MPZ (Ig-like domain-containing protein) in Cavia porcellus

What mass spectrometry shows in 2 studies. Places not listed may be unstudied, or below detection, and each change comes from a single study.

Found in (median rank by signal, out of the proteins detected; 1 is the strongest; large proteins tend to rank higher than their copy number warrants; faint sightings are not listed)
cochlea | rank 4 of 1300 (1 study)
sclera | rank 580 of 6100 (1 study)
choroid | rank 3400 of 6700 (1 study)